## Glycine max LOC100815377, Succinate dehydrogenase [ubiquinone] iron-sulfur subunit, mitochondrial

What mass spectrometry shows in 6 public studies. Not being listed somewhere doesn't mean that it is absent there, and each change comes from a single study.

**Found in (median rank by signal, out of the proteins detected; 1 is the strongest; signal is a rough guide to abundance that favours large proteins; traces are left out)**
  root; rank 820 of 5500 (1 study)
  radicle; rank 630 of 3100 (1 study)
  alternative protein food; rank 940 of 4300 (1 study)
  leaf; rank 1500 of 7200 (1 study)
  tofu; rank 740 of 1300 (1 study)
  seed; rank 1400 of 3500 (1 study)